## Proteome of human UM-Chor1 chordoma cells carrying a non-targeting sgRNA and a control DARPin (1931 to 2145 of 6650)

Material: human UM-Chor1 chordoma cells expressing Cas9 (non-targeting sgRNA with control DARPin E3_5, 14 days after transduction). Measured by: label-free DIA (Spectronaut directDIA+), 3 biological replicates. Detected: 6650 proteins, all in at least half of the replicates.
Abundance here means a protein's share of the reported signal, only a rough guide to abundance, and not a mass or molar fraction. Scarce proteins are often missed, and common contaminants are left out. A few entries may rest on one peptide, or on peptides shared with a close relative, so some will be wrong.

| Gene | Description | Abundance (ppm) | Detected in |
| --- | --- | --- | --- |
| MAGOHB | Protein mago nashi homolog 2 | 61 | 3/3 |
| PPP4C | Serine/threonine-protein phosphatase 4 catalytic subunit | 61 | 3/3 |
| CA13 | Carbonic anhydrase 13 | 61 | 3/3 |
| METAP1 | Methionine aminopeptidase 1 | 61 | 3/3 |
| PSME4 | Proteasome activator complex subunit 4 | 61 | 3/3 |
| NTPCR | Cancer-related nucleoside-triphosphatase | 61 | 3/3 |
| SEC24A | Protein transport protein Sec24A | 61 | 3/3 |
| LMAN2L | VIP36-like protein | 61 | 3/3 |
| SGPL1 | Sphingosine-1-phosphate lyase 1 | 61 | 3/3 |
| SF3B4 | Splicing factor 3B subunit 4 | 61 | 3/3 |
| AAK1 | AP2-associated protein kinase 1 | 61 | 3/3 |
| PSIP1 | PC4 and SFRS1-interacting protein | 61 | 3/3 |
| VPS16 | Vacuolar protein sorting-associated protein 16 homolog | 61 | 3/3 |
| YIPF3 | Protein YIPF3 | 61 | 3/3 |
| TCEA1 | Transcription elongation factor A protein 1 | 61 | 3/3 |
| MEMO1 | Protein MEMO1 | 61 | 3/3 |
| SAFB | Scaffold attachment factor B1 | 61 | 3/3 |
| GNAQ | Guanine nucleotide-binding protein G(q) subunit alpha | 61 | 3/3 |
| DCTD | Deoxycytidylate deaminase | 61 | 3/3 |
| DLG1 | Disks large homolog 1 | 61 | 3/3 |
| CLIC4 | Chloride intracellular channel protein 4 | 60 | 3/3 |
| IK | Protein Red | 60 | 3/3 |
| PPCS | Phosphopantothenate--cysteine ligase | 60 | 3/3 |
| SLC20A2 | Sodium-dependent phosphate transporter 2 | 60 | 3/3 |
| NUDCD2 | NudC domain-containing protein 2 | 60 | 3/3 |
| PPIL1 | Peptidyl-prolyl cis-trans isomerase-like 1 | 60 | 3/3 |
| LBR | Delta(14)-sterol reductase LBR | 60 | 3/3 |
| CLUH | Clustered mitochondria protein homolog | 60 | 3/3 |
| METTL1 | tRNA (guanine-N(7)-)-methyltransferase | 60 | 3/3 |
| SF3A1 | Splicing factor 3A subunit 1 | 60 | 3/3 |
| TPP2 | Tripeptidyl-peptidase 2 | 60 | 3/3 |
| AMPD2 | AMP deaminase 2 | 60 | 3/3 |
| CHMP4A | Charged multivesicular body protein 4a | 60 | 3/3 |
| PLCD1 | 1-phosphatidylinositol 4,5-bisphosphate phosphodiesterase delta-1 | 60 | 3/3 |
| TRIP6 | Thyroid receptor-interacting protein 6 | 59 | 3/3 |
| MYO6 | Unconventional myosin-VI | 59 | 3/3 |
| CLASP1 | CLIP-associating protein 1 | 59 | 3/3 |
| TMEM106A | Transmembrane protein 106A | 59 | 3/3 |
| SLC30A7 | Zinc transporter 7 | 59 | 3/3 |
| MRPL41 | Large ribosomal subunit protein mL41 | 59 | 3/3 |
| TUBA4A | Tubulin alpha-4A chain | 59 | 3/3 |
| MMGT1 | ER membrane protein complex subunit 5 | 59 | 3/3 |
| TBC1D15 | TBC1 domain family member 15 | 59 | 3/3 |
| SEC14L2 | SEC14-like protein 2 | 59 | 3/3 |
| PDIA5 | Protein disulfide-isomerase A5 | 59 | 3/3 |
| POLDIP3 | Polymerase delta-interacting protein 3 | 59 | 3/3 |
| GABARAPL2 | Gamma-aminobutyric acid receptor-associated protein-like 2 | 59 | 3/3 |
| USP47 | Ubiquitin carboxyl-terminal hydrolase 47 | 59 | 3/3 |
| ABRAXAS2 | BRISC complex subunit Abraxas 2 | 59 | 3/3 |
| THRAP3 | Thyroid hormone receptor-associated protein 3 | 59 | 3/3 |
| TPD52 | Tumor protein D52 | 59 | 3/3 |
| ABHD10 | Palmitoyl-protein thioesterase ABHD10, mitochondrial | 59 | 3/3 |
| XRCC1 | DNA repair protein XRCC1 | 59 | 3/3 |
| SNTB2 | Beta-2-syntrophin | 59 | 3/3 |
| DIS3 | Exosome complex exonuclease RRP44 | 59 | 3/3 |
| NUFIP2 | FMR1-interacting protein NUFIP2 | 59 | 3/3 |
| MSH6 | DNA mismatch repair protein Msh6 | 59 | 3/3 |
| C11orf98 | Uncharacterized protein C11orf98 | 59 | 3/3 |
| ARMCX3 | Armadillo repeat-containing X-linked protein 3 | 59 | 3/3 |
| MAP2K3 | Dual specificity mitogen-activated protein kinase kinase 3 | 59 | 3/3 |
| SEC61G | Protein transport protein Sec61 subunit gamma | 59 | 3/3 |
| USP7 | Ubiquitin carboxyl-terminal hydrolase 7 | 59 | 3/3 |
| MT-ATP6 | ATP synthase F(0) complex subunit a | 59 | 3/3 |
| PLBD2 | Putative phospholipase B-like 2 | 59 | 3/3 |
| MRPL23 | Large ribosomal subunit protein uL23m | 59 | 3/3 |
| AFDN | Afadin | 59 | 3/3 |
| MAP3K4 | Mitogen-activated protein kinase kinase kinase 4 | 59 | 3/3 |
| SKIC3 | Superkiller complex protein 3 | 59 | 3/3 |
| ASPSCR1 | Tether containing UBX domain for GLUT4 | 59 | 3/3 |
| HTRA2 | Serine protease HTRA2, mitochondrial | 59 | 3/3 |
| SUCLG2 | Succinate--CoA ligase [GDP-forming] subunit beta, mitochondrial | 59 | 3/3 |
| CCDC86 | Coiled-coil domain-containing protein 86 | 58 | 3/3 |
| PARP4 | Protein mono-ADP-ribosyltransferase PARP4 | 58 | 3/3 |
| ENTPD5 | Nucleoside diphosphate phosphatase ENTPD5 | 58 | 3/3 |
| TECPR1 | Tectonin beta-propeller repeat-containing protein 1 | 58 | 3/3 |
| DDT | D-dopachrome decarboxylase | 58 | 3/3 |
| TBRG4 | FAST kinase domain-containing protein 4 | 58 | 3/3 |
| PITPNA | Phosphatidylinositol transfer protein alpha isoform | 58 | 3/3 |
| ANKFY1 | Rabankyrin-5 | 58 | 3/3 |
| PPP1R14B | Protein phosphatase 1 regulatory subunit 14B | 58 | 3/3 |
| PSMG3 | Proteasome assembly chaperone 3 | 58 | 3/3 |
| MRPS23 | Small ribosomal subunit protein mS23 | 58 | 3/3 |
| RAB3GAP1 | Rab3 GTPase-activating protein catalytic subunit | 58 | 3/3 |
| SART1 | U4/U6.U5 tri-snRNP-associated protein 1 | 58 | 3/3 |
| FAM50A | Protein FAM50A | 58 | 3/3 |
| ZC3HAV1L | Zinc finger CCCH-type antiviral protein 1-like | 58 | 3/3 |
| IAH1 | Isoamyl acetate-hydrolyzing esterase 1 homolog | 58 | 3/3 |
| MKI67 | Proliferation marker protein Ki-67 | 58 | 3/3 |
| SRRM2 | Serine/arginine repetitive matrix protein 2 | 58 | 3/3 |
| MTCH1 | Mitochondrial carrier homolog 1 | 58 | 3/3 |
| ADPGK | ADP-dependent glucokinase | 58 | 3/3 |
| MRPL37 | Large ribosomal subunit protein mL37 | 58 | 3/3 |
| IPO4 | Importin-4 | 58 | 3/3 |
| SUPT6H | Transcription elongation factor SPT6 | 58 | 3/3 |
| TP53BP2 | Apoptosis-stimulating of p53 protein 2 | 58 | 3/3 |
| CBX3 | Chromobox protein homolog 3 | 57 | 3/3 |
| LRRFIP2 | Leucine-rich repeat flightless-interacting protein 2 | 57 | 3/3 |
| GOSR1 | Golgi SNAP receptor complex member 1 | 57 | 3/3 |
| APIP | Methylthioribulose-1-phosphate dehydratase | 57 | 3/3 |
| RPRD1B | Regulation of nuclear pre-mRNA domain-containing protein 1B | 57 | 3/3 |
| TAGLN | Transgelin | 57 | 3/3 |
| L3HYPDH | Trans-3-hydroxy-L-proline dehydratase | 57 | 3/3 |
| UCK2 | Uridine-cytidine kinase 2 | 57 | 3/3 |
| ANKS1B | Ankyrin repeat and sterile alpha motif domain-containing protein 1B | 57 | 3/3 |
| NHP2 | H/ACA ribonucleoprotein complex subunit 2 | 57 | 3/3 |
| SERINC1 | Serine incorporator 1 | 57 | 3/3 |
| BPNT2 | Golgi-resident adenosine 3',5'-bisphosphate 3'-phosphatase | 57 | 3/3 |
| PIGT | GPI-anchor transamidase component PIGT | 57 | 3/3 |
| VPS33A | Vacuolar protein sorting-associated protein 33A | 57 | 3/3 |
| PNO1 | RNA-binding protein PNO1 | 56 | 3/3 |
| SLC39A11 | Zinc transporter ZIP11 | 56 | 3/3 |
| HSDL2 | Hydroxysteroid dehydrogenase-like protein 2 | 56 | 3/3 |
| PPP2R5B | Serine/threonine-protein phosphatase 2A 56 kDa regulatory subunit beta isoform | 56 | 3/3 |
| BROX | BRO1 domain-containing protein BROX | 56 | 3/3 |
| CEPT1 | Choline/ethanolaminephosphotransferase 1 | 56 | 3/3 |
| RAB22A | Ras-related protein Rab-22A | 56 | 3/3 |
| OSBPL8 | Oxysterol-binding protein-related protein 8 | 56 | 3/3 |
| FLAD1 | FAD synthase | 56 | 3/3 |
| CSTF3 | Cleavage stimulation factor subunit 3 | 56 | 3/3 |
| MRPL15 | Large ribosomal subunit protein uL15m | 56 | 3/3 |
| ALCAM | CD166 antigen | 56 | 3/3 |
| PITPNM3 | Membrane-associated phosphatidylinositol transfer protein 3 | 56 | 3/3 |
| CCDC9 | Coiled-coil domain-containing protein 9 | 56 | 3/3 |
| CYBC1 | Cytochrome b-245 chaperone 1 | 56 | 3/3 |
| COPS5 | COP9 signalosome complex subunit 5 | 56 | 3/3 |
| TBCC | Tubulin-specific chaperone C | 56 | 3/3 |
| WASHC4 | WASH complex subunit 4 | 56 | 3/3 |
| HARS2 | Histidine--tRNA ligase, mitochondrial | 56 | 3/3 |
| SDF2L1 | Stromal cell-derived factor 2-like protein 1 | 56 | 3/3 |
| CPSF3 | Cleavage and polyadenylation specificity factor subunit 3 | 56 | 3/3 |
| CSTF1 | Cleavage stimulation factor subunit 1 | 56 | 3/3 |
| PDCD11 | Protein RRP5 homolog | 55 | 3/3 |
| HTATIP2 | Protein HTATIP2 | 55 | 3/3 |
| RUFY2 | RUN and FYVE domain-containing protein 2 | 55 | 3/3 |
| UBE3A | Ubiquitin-protein ligase E3A | 55 | 3/3 |
| SLX9 | Ribosome biogenesis protein SLX9 homolog | 55 | 3/3 |
| PCYOX1L | Prenylcysteine oxidase 1-like | 55 | 3/3 |
| RNPS1 | RNA-binding protein with serine-rich domain 1 | 55 | 3/3 |
| GIGYF2 | GRB10-interacting GYF protein 2 | 55 | 3/3 |
| PCNP | PEST proteolytic signal-containing nuclear protein | 55 | 3/3 |
| AFG3L2 | Mitochondrial inner membrane m-AAA protease component AFG3L2 | 55 | 3/3 |
| SYNM | Synemin | 55 | 3/3 |
| MRPL19 | Large ribosomal subunit protein bL19m | 55 | 3/3 |
| NDUFAF4 | NADH dehydrogenase [ubiquinone] 1 alpha subcomplex assembly factor 4 | 55 | 3/3 |
| WDR11 | WD repeat-containing protein 11 | 55 | 3/3 |
| STARD3NL | STARD3 N-terminal-like protein | 55 | 3/3 |
| SEPHS1 | Selenide, water dikinase 1 | 54 | 3/3 |
| PDCD5 | Programmed cell death protein 5 | 54 | 3/3 |
| DNMT1 | DNA (cytosine-5)-methyltransferase 1 | 54 | 3/3 |
| SLC7A1 | High affinity cationic amino acid transporter 1 | 54 | 3/3 |
| TBC1D17 | TBC1 domain family member 17 | 54 | 3/3 |
| WDR55 | WD repeat-containing protein 55 | 54 | 3/3 |
| TEX10 | Testis-expressed protein 10 | 54 | 3/3 |
| THYN1 | Thymocyte nuclear protein 1 | 54 | 3/3 |
| RIDA | 2-iminobutanoate/2-iminopropanoate deaminase | 54 | 3/3 |
| SUCLA2 | Succinate--CoA ligase [ADP-forming] subunit beta, mitochondrial | 54 | 3/3 |
| NOL6 | Nucleolar protein 6 | 54 | 3/3 |
| EMC3 | ER membrane protein complex subunit 3 | 54 | 3/3 |
| NAE1 | NEDD8-activating enzyme E1 regulatory subunit | 54 | 3/3 |
| SNRNP40 | U5 small nuclear ribonucleoprotein 40 kDa protein | 54 | 3/3 |
| HIF1AN | Hypoxia-inducible factor 1-alpha inhibitor | 54 | 3/3 |
| ZW10 | Centromere/kinetochore protein zw10 homolog | 54 | 3/3 |
| TRMT1 | tRNA (guanine(26)-N(2))-dimethyltransferase | 54 | 3/3 |
| TBCD | Tubulin-specific chaperone D | 54 | 3/3 |
| SRSF11 | Serine/arginine-rich splicing factor 11 | 53 | 3/3 |
| STK4 | Serine/threonine-protein kinase 4 | 53 | 3/3 |
| NT5E | 5'-nucleotidase | 53 | 3/3 |
| EXOSC9 | Exosome complex component RRP45 | 53 | 3/3 |
| TMEM11 | Transmembrane protein 11, mitochondrial | 53 | 3/3 |
| SHC1 | SHC-transforming protein 1 | 53 | 3/3 |
| SMC4 | Structural maintenance of chromosomes protein 4 | 53 | 3/3 |
| C8orf33 | UPF0488 protein C8orf33 | 53 | 3/3 |
| COX6C | Cytochrome c oxidase subunit 6C | 53 | 3/3 |
| PACSIN2 | Protein kinase C and casein kinase substrate in neurons protein 2 | 53 | 3/3 |
| DCTN6 | Dynactin subunit 6 | 53 | 3/3 |
| XRCC4 | DNA repair protein XRCC4 | 53 | 3/3 |
| BNIP1 | Vesicle transport protein SEC20 | 53 | 3/3 |
| IRAK1 | Interleukin-1 receptor-associated kinase 1 | 53 | 3/3 |
| TRIP12 | E3 ubiquitin-protein ligase TRIP12 | 53 | 3/3 |
| SHPK | Sedoheptulokinase | 53 | 3/3 |
| SLC39A14 | Metal cation symporter ZIP14 | 53 | 3/3 |
| TGM2 | Protein-glutamine gamma-glutamyltransferase 2 | 53 | 3/3 |
| LACTB2 | Endoribonuclease LACTB2 | 53 | 3/3 |
| RALB | Ras-related protein Ral-B | 53 | 3/3 |
| RAB11FIP5 | Rab11 family-interacting protein 5 | 53 | 3/3 |
| MTPN | Myotrophin | 53 | 3/3 |
| TMEM63A | Mechanosensitive cation channel TMEM63A | 53 | 3/3 |
| STK38 | Serine/threonine-protein kinase 38 | 53 | 3/3 |
| MSTO1 | Protein misato homolog 1 | 53 | 3/3 |
| SNX4 | Sorting nexin-4 | 53 | 3/3 |
| SLC27A3 | Long-chain fatty acid transport protein 3 | 53 | 3/3 |
| NUTF2 | Nuclear transport factor 2 | 53 | 3/3 |
| RBX1 | E3 ubiquitin-protein ligase RBX1 | 52 | 3/3 |
| PPM1G | Protein phosphatase 1G | 52 | 3/3 |
| WDR33 | pre-mRNA 3' end processing protein WDR33 | 52 | 3/3 |
| PDXP | Chronophin | 52 | 3/3 |
| STX5 | Syntaxin-5 | 52 | 3/3 |
| RAB13 | Ras-related protein Rab-13 | 52 | 3/3 |
| NAT2 | Arylamine N-acetyltransferase 2 | 52 | 2/3 |
| SMC3 | Structural maintenance of chromosomes protein 3 | 52 | 3/3 |
| ECI2 | Enoyl-CoA delta isomerase 2 | 52 | 3/3 |
| COPZ2 | Coatomer subunit zeta-2 | 52 | 3/3 |
| MRPL21 | Large ribosomal subunit protein bL21m | 52 | 3/3 |
| SPECC1 | Cytospin-B | 52 | 3/3 |
| LRPAP1 | Alpha-2-macroglobulin receptor-associated protein | 52 | 3/3 |
| IREB2 | Iron-responsive element-binding protein 2 | 52 | 3/3 |
| SRPK2 | SRSF protein kinase 2 | 52 | 3/3 |
| NUDT3 | Diphosphoinositol polyphosphate phosphohydrolase 1 | 52 | 3/3 |
| NDFIP1 | NEDD4 family-interacting protein 1 | 52 | 3/3 |
| MRPL17 | Large ribosomal subunit protein bL17m | 52 | 3/3 |
| CCZ1B/CCZ1 | Vacuolar fusion protein CCZ1 homolog B | 52 | 3/3 |
| TSNAX | Translin-associated protein X | 52 | 3/3 |
| SYNPO | Synaptopodin | 52 | 3/3 |
| AK6 | Adenylate kinase isoenzyme 6 | 52 | 3/3 |
| TRIQK | Triple QxxK/R motif-containing protein | 52 | 3/3 |